**TG 22:6_36:5**

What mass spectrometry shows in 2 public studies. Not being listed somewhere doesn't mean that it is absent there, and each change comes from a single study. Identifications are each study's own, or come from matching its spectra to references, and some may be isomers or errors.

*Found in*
- liver (Mus musculus)  1 study
- liver tumor (Mus musculus)  1 study

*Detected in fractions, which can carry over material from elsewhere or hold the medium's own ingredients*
- SH-SY5Y cells, endolysosomes (Homo sapiens)  1 study

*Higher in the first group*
- high fat diet vs control diet, both PBS injected [liver of adult male C57BL/6N mice]: 3.8-fold (n=4)